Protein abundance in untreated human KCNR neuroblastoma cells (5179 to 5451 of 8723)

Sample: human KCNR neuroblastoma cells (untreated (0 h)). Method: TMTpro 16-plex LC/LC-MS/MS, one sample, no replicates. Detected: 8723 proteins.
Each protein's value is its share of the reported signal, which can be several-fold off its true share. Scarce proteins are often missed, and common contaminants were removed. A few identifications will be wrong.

5179. COPS7B [15 ppm]
5180. H0Y858 (Toll-like receptor 9) [15 ppm]
5181. DUS1L [15 ppm]
5182. MADD [15 ppm]
5183. TMOD3 [15 ppm]
5184. GPM6B [15 ppm]
5185. SPATS2 [15 ppm]
5186. MTCL1 [15 ppm]
5187. B7Z8W3 (cDNA FLJ53272, highly similar to Homo sapiens LIM domain 7 (LMO7), mRNA) [15 ppm]
5188. REV3L [15 ppm]
5189. DROSHA [15 ppm]
5190. RPS19BP1 [15 ppm]
5191. NR2F1 [15 ppm]
5192. BCAS3 [15 ppm]
5193. SNX15 [15 ppm]
5194. SYNJ2 [15 ppm]
5195. GRK5 [15 ppm]
5196. PDLIM3 [15 ppm]
5197. PEX5 [15 ppm]
5198. ZNF644 [15 ppm]
5199. MTHFSD [15 ppm]
5200. MFSD10 [15 ppm]
5201. PNPLA2 [15 ppm]
5202. ARIH2 [15 ppm]
5203. WDR87 [15 ppm]
5204. FHOD1 [15 ppm]
5205. CTNND2 [15 ppm]
5206. BNIP3 [15 ppm]
5207. PASK [15 ppm]
5208. VAMP2 [15 ppm]
5209. AKAP5 [15 ppm]
5210. HIRA [15 ppm]
5211. ESCO1 [15 ppm]
5212. KDM5A [15 ppm]
5213. MINPP1 [15 ppm]
5214. UBAP2 [15 ppm]
5215. KDM8 [15 ppm]
5216. FKBP1A [15 ppm]
5217. TRO [15 ppm]
5218. ANKRD26 [15 ppm]
5219. PLEKHA3 [15 ppm]
5220. FILIP1 [15 ppm]
5221. IFT74 [15 ppm]
5222. RAPGEF2 [15 ppm]
5223. ABL1 [15 ppm]
5224. ADAM22 [15 ppm]
5225. TMIGD2 [15 ppm]
5226. BRCA1 [15 ppm]
5227. Q2XQU9 (FHL2 isoform 5) [15 ppm]
5228. CYP51A1 [15 ppm]
5229. KLHL13 [15 ppm]
5230. RFXANK [15 ppm]
5231. MRPL30 [15 ppm]
5232. DHODH [15 ppm]
5233. TCF25 [15 ppm]
5234. ARL6IP4 [15 ppm]
5235. INO80B [15 ppm]
5236. MED25 [15 ppm]
5237. SGPP1 [15 ppm]
5238. MRPL22 [15 ppm]
5239. NDUFB8 [15 ppm]
5240. TTL [15 ppm]
5241. PIK3C3 [15 ppm]
5242. NCBP3 [15 ppm]
5243. SYNM [15 ppm]
5244. SARAF [15 ppm]
5245. CCDC46 [15 ppm]
5246. EXTL3 [15 ppm]
5247. ANTXR1 [15 ppm]
5248. ASTN2 [15 ppm]
5249. POLR2M [15 ppm]
5250. C17orf75 [15 ppm]
5251. BAG4 [15 ppm]
5252. Q6ZND3 (cDNA FLJ16197 fis, clone CTONG1000113, highly similar to ZINC FINGER PROTEIN 184) [15 ppm]
5253. RAVER2 [15 ppm]
5254. PVR [15 ppm]
5255. FKRP [15 ppm]
5256. GAN [15 ppm]
5257. MAPKAPK5 [15 ppm]
5258. ANKIB1 [15 ppm]
5259. ELP6 [15 ppm]
5260. STX10 [15 ppm]
5261. RAPGEF4 [15 ppm]
5262. METTL15 [15 ppm]
5263. PLEKHG3 [15 ppm]
5264. HCCS [15 ppm]
5265. ZNF189 [15 ppm]
5266. PLCD3 [14 ppm]
5267. UBAC2 [14 ppm]
5268. CCDC186 [14 ppm]
5269. GSTCD [14 ppm]
5270. SNAP47 [14 ppm]
5271. LIN54 [14 ppm]
5272. NDUFAF5 [14 ppm]
5273. KIF20B [14 ppm]
5274. IRF3 [14 ppm]
5275. EIF2AK3 [14 ppm]
5276. SLC39A11 [14 ppm]
5277. C1orf50 [14 ppm]
5278. RNF169 [14 ppm]
5279. B4DHL1 (cDNA FLJ56078, highly similar to Suppressor of hairy wing homolog 4) [14 ppm]
5280. SPATA20 [14 ppm]
5281. VASH1 [14 ppm]
5282. MAPK8IP1 [14 ppm]
5283. NMU [14 ppm]
5284. TPPP3 [14 ppm]
5285. AGO3 [14 ppm]
5286. CRYBG3 [14 ppm]
5287. PXK [14 ppm]
5288. APC [14 ppm]
5289. SLC38A1 [14 ppm]
5290. FKBP9 [14 ppm]
5291. PCGF6 [14 ppm]
5292. UHRF2 [14 ppm]
5293. TPPP [14 ppm]
5294. DOT1L [14 ppm]
5295. ZMAT4 [14 ppm]
5296. TOP3A [14 ppm]
5297. WDR74 [14 ppm]
5298. LENG8 [14 ppm]
5299. DGKE [14 ppm]
5300. PLEKHG4 [14 ppm]
5301. C15orf40 [14 ppm]
5302. TTC13 [14 ppm]
5303. TBX2 [14 ppm]
5304. PPM1E [14 ppm]
5305. COASY [14 ppm]
5306. ARL10 [14 ppm]
5307. TRAPPC9 [14 ppm]
5308. METTL1 [14 ppm]
5309. ZHX1 [14 ppm]
5310. GORASP2 [14 ppm]
5311. SGPP2 [14 ppm]
5312. AGGF1 [14 ppm]
5313. GRK6 [14 ppm]
5314. WDSUB1 [14 ppm]
5315. TDRD3 [14 ppm]
5316. CPNE7 [14 ppm]
5317. CEP250 [14 ppm]
5318. TBCK [14 ppm]
5319. WDR13 [14 ppm]
5320. TSEN54 [14 ppm]
5321. SELENOS [14 ppm]
5322. CHST14 [14 ppm]
5323. PEAK1 [14 ppm]
5324. UNC5C [14 ppm]
5325. CCDC93 [14 ppm]
5326. MAPKAPK5_112280156_598aa [14 ppm]
5327. HAUS1 [14 ppm]
5328. ZNHIT6 [14 ppm]
5329. BRPF1 [14 ppm]
5330. CLCN7 [14 ppm]
5331. C19orf47 [14 ppm]
5332. SERAC1 [14 ppm]
5333. MED30 [14 ppm]
5334. RLF [14 ppm]
5335. MAP2K7 [14 ppm]
5336. FHOD3 [14 ppm]
5337. ORC1 [14 ppm]
5338. NDUFB5 [14 ppm]
5339. NKTR [14 ppm]
5340. RAB3IL1 [14 ppm]
5341. COQ5 [14 ppm]
5342. IP6K2 [14 ppm]
5343. GMPPB [14 ppm]
5344. FOXP1 [14 ppm]
5345. LPIN2 [14 ppm]
5346. TRIM4 [14 ppm]
5347. FAM50B [14 ppm]
5348. MCC [14 ppm]
5349. VPS33B [14 ppm]
5350. PRUNE1 [14 ppm]
5351. ALKBH4 [14 ppm]
5352. RIPK2 [14 ppm]
5353. EBF2 [14 ppm]
5354. LRRC41 [14 ppm]
5355. RUNDC3A [14 ppm]
5356. ELP4 [14 ppm]
5357. TENT4B [14 ppm]
5358. ITGA2 [14 ppm]
5359. PUS7L [14 ppm]
5360. DTNA [14 ppm]
5361. ST7 [14 ppm]
5362. C2CD4C [14 ppm]
5363. DCP1A [14 ppm]
5364. ERBB4 [14 ppm]
5365. MIS18BP1 [14 ppm]
5366. CPEB4 [14 ppm]
5367. NEGR1 [14 ppm]
5368. TTK [14 ppm]
5369. TTF1 [14 ppm]
5370. RMDN3 [14 ppm]
5371. DNAAF10 [14 ppm]
5372. TAGLN [14 ppm]
5373. CD99L2 [14 ppm]
5374. UQCC2 [14 ppm]
5375. TRPT1 [14 ppm]
5376. NBDY [14 ppm]
5377. CPXM1 [14 ppm]
5378. VAMP3 [14 ppm]
5379. AGTPBP1 [14 ppm]
5380. MYH6 [14 ppm]
5381. ZBTB47 [14 ppm]
5382. MEIS2 [14 ppm]
5383. RELCH [14 ppm]
5384. N4BP2L2 [14 ppm]
5385. ZFYVE1 [14 ppm]
5386. TNIP1 [14 ppm]
5387. GRAMD4 [14 ppm]
5388. SIPA1L2 [14 ppm]
5389. PHKB [14 ppm]
5390. SLC37A4 [14 ppm]
5391. ZNF806 [14 ppm]
5392. DKFZp566H033 [14 ppm]
5393. INTS2 [14 ppm]
5394. FAM171B [14 ppm]
5395. PPP1R16B [14 ppm]
5396. GET1 [14 ppm]
5397. ZFHX2 [14 ppm]
5398. MBNL3 [14 ppm]
5399. KDM6A [14 ppm]
5400. B4GALNT1 [14 ppm]
5401. HMGN5 [14 ppm]
5402. CROT [14 ppm]
5403. HERC5 [14 ppm]
5404. TRPM7 [14 ppm]
5405. KLHL9 [14 ppm]
5406. NECAP1 [14 ppm]
5407. TMEM259 [14 ppm]
5408. SNX9 [14 ppm]
5409. DTNB [14 ppm]
5410. SASS6 [14 ppm]
5411. CNOT11 [14 ppm]
5412. PIP5K1A [14 ppm]
5413. ISL2 [14 ppm]
5414. MEIS1 [14 ppm]
5415. CORO2A [14 ppm]
5416. CHDH [14 ppm]
5417. PLXNB1 [14 ppm]
5418. ZBED5 [14 ppm]
5419. NCOA2 [14 ppm]
5420. FKBPL [14 ppm]
5421. CHRNA3 [14 ppm]
5422. MAU2 [14 ppm]
5423. GALE [14 ppm]
5424. COA3 [14 ppm]
5425. TP53 [14 ppm]
5426. B4DIJ8 (cDNA FLJ59898, highly similar to Sideroflexin-5) [14 ppm]
5427. TENM3 [14 ppm]
5428. LRRC4B [14 ppm]
5429. ARHGEF18 [14 ppm]
5430. NEK9 [14 ppm]
5431. COL5A3 [14 ppm]
5432. ARHGEF17 [14 ppm]
5433. PTAR1 [14 ppm]
5434. PTGR2 [14 ppm]
5435. ADAM17 [14 ppm]
5436. PSTPIP2 [14 ppm]
5437. QTRT2 [14 ppm]
5438. TSHZ3 [14 ppm]
5439. SPR [14 ppm]
5440. IQGAP2 [14 ppm]
5441. RYR2 [14 ppm]
5442. UBR2 [14 ppm]
5443. VCAN [14 ppm]
5444. DENND10 [14 ppm]
5445. TFDP1 [14 ppm]
5446. CHM [14 ppm]
5447. EPB41L5 [14 ppm]
5448. UBXN4 [14 ppm]
5449. CSGALNACT2 [14 ppm]
5450. CYP20A1 [14 ppm]
5451. UROD [14 ppm]